## Phospholipid changes in human MCF-7 breast cancer cells after seven days of palbociclib

Palbociclib inhibits the cell-cycle kinases CDK4 and CDK6 and is given with endocrine therapy for ER-positive breast cancer. MCF-7 cells received 200 nM palbociclib or DMSO vehicle for seven days, and their phospholipids were measured by shotgun lipidomics. The study tests whether CDK4/6 inhibition, like estrogen receptor blockade, raises polyunsaturated phospholipids linked to ferroptosis sensitivity.

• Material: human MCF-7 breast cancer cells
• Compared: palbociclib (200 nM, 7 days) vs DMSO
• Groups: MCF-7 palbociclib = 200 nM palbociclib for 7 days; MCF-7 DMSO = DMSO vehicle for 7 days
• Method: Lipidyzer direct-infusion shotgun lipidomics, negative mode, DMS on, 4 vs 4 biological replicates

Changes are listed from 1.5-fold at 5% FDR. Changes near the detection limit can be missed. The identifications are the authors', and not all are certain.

Of 250 compounds tested, 53 were higher and 8 lower in “MCF-7 palbociclib” than in “MCF-7 DMSO”.

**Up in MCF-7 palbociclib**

| name | fold | replicates agreeing | q |
| --- | --- | --- | --- |
| PE P-18:1_20:3 | 3.2x | 4/4 | 1e-07 |
| PC 18:0_20:3 | 2.8x | 4/4 | 2e-07 |
| PE P-16:0_20:3 | 2.8x | 4/4 | 1e-07 |
| PE P-18:1_18:2 | 2.6x | 4/4 | 6e-07 |
| PC 16:0_20:3 | 2.4x | 4/4 | 4e-07 |
| PE P-18:0_20:3 | 2.4x | 4/4 | 1e-06 |
| PC 18:0_18:2 | 2.3x | 4/4 | 2e-07 |
| PE P-18:2_20:4 | 2.1x | 4/4 | 0.0003 |
| PC 14:0_20:3 | 2.1x | 4/4 | 6e-07 |
| PE P-18:1_22:5 | 2.1x | 4/4 | 3e-06 |
| PE P-16:0_18:2 | 2.1x | 4/4 | 8e-07 |
| PE 18:1_20:3 | 2.1x | 4/4 | 2e-07 |
| PE P-18:1_20:4 | 2x | 4/4 | 2e-06 |
| PE 18:0_20:3 | 2x | 4/4 | 2e-07 |
| PE P-16:0_20:4 | 2x | 4/4 | 4e-06 |
| PE P-16:0_22:5 | 2x | 4/4 | 4e-06 |
| PE P-16:0_20:1 | 1.9x | 4/4 | 7e-05 |
| PC 16:0_18:2 | 1.9x | 4/4 | 1e-06 |
| PE 18:2_14:1 | 1.9x | 4/4 | 9e-05 |
| PE 18:2_20:3 | 1.8x | 4/4 | 1e-05 |
| LPE 20:1 | 1.8x | 4/4 | 0.0005 |
| PE 16:0_20:3 | 1.8x | 4/4 | 9e-06 |
| PE P-18:1_20:5 | 1.8x | 4/4 | 0.0006 |
| PC 18:2_20:3 | 1.8x | 4/4 | 0.0008 |
| LPE 18:0 | 1.7x | 4/4 | 5e-06 |
| PC 18:1_20:3 | 1.7x | 4/4 | 1e-06 |
| PC 18:0_20:4 | 1.7x | 4/4 | 4e-06 |
| PE P-18:0_20:4 | 1.7x | 4/4 | 1e-05 |
| PE O-16:0_20:4 | 1.7x | 4/4 | 9e-05 |
| PE P-16:0_20:5 | 1.7x | 4/4 | 0.0005 |
| PE P-18:1_22:4 | 1.7x | 4/4 | 0.0001 |
| PE 18:0_20:2 | 1.7x | 4/4 | 2e-05 |
| PE P-18:1_16:1 | 1.6x | 4/4 | 2e-05 |
| PC 16:0_20:4 | 1.6x | 4/4 | 3e-05 |
| PE 14:0_20:3 | 1.6x | 4/4 | 0.004 |
| PE P-18:0_18:2 | 1.6x | 4/4 | 3e-05 |
| PE 18:0_18:2 | 1.6x | 4/4 | 4e-06 |
| PE P-16:0_16:1 | 1.6x | 4/4 | 3e-05 |
| PE O-18:0_20:3 | 1.6x | 4/4 | 0.0006 |
| PE 18:2_20:1 | 1.6x | 4/4 | 6e-05 |
| PC 18:2_20:2 | 1.6x | 4/4 | 0.0006 |
| PE O-16:0_22:5 | 1.6x | 4/4 | 0.0005 |
| PE P-18:0_22:5 | 1.6x | 4/4 | 0.0002 |
| LPC 18:0 | 1.6x | 4/4 | 0.0002 |
| PE 18:0_22:2 | 1.6x | 4/4 | 9e-05 |
| PC 16:0_22:5 | 1.5x | 4/4 | 7e-05 |
| PC 18:0_22:5 | 1.5x | 4/4 | 2e-05 |
| PE O-16:0_18:2 | 1.5x | 4/4 | 0.0002 |
| PC 18:2_20:0 | 1.5x | 4/4 | 0.0003 |
| PE 18:0_20:1 | 1.5x | 4/4 | 2e-05 |
| PE P-16:0_22:4 | 1.5x | 4/4 | 0.0006 |
| PE P-16:0_18:1 | 1.5x | 4/4 | 2e-05 |
| PC 20:0_20:3 | 1.5x | 4/4 | 0.01 |

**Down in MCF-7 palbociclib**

| metabolite | fold | replicates agreeing | q |
| --- | --- | --- | --- |
| PE 14:0_22:6 | 2.6x | 2/2 | 2e-05 |
| PC 18:1_22:6 | 2.2x | 4/4 | 2e-07 |
| PE O-18:0_22:6 | 2x | 3/3 | 5e-05 |
| PE 16:0_22:6 | 1.9x | 4/4 | 3e-05 |
| PE 18:1_22:6 | 1.8x | 4/4 | 3e-06 |
| PE 18:0_22:6 | 1.6x | 4/4 | 3e-05 |
| PC 16:0_22:6 | 1.6x | 4/4 | 4e-05 |
| PC 18:0_22:6 | 1.6x | 4/4 | 4e-05 |

Increases are dominated by species carrying dihomo-gamma-linolenate (20:3) or linoleate (18:2), many of them plasmalogen PE such as PE P-18:1_20:3. In contrast, every species carrying docosahexaenoate (22:6) in the list decreases, for example PE 14:0_22:6 and PC 18:1_22:6. Palbociclib arrests proliferation, so some changes may reflect the slower growth of the cells.